# IMPA2 – Inositol-1-monophosphatase, Sus scrofa

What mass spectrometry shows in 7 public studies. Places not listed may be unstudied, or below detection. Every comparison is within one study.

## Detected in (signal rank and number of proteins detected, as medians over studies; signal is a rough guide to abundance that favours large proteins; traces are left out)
- fermented sausage (Sus scrofa with Lactococcus lactis) — #440 of 1900 (1 study)
- skeletal muscle — #1400 of 3000 (1 study)
- kidney — #1500 of 3300 (1 study)
- pancreas — #3300 of 6000 (1 study)
- longissimus dorsi muscle — #3400 of 5100 (1 study)
- liver — #3700 of 5600 (1 study)

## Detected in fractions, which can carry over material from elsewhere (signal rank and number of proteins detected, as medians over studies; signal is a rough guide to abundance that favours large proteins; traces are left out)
- kidney, cytosol — #460 of 1600 (1 study)

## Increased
- longissimus dorsi muscle of large-body Lijiang pigs; 6 months vs 0 months old, large-body Lijiang pigs: 3.7× (n=3)
- longissimus dorsi muscle of small-body Lijiang pigs; 6 months vs 0 months old, small-body Lijiang pigs: 6.4× (n=3)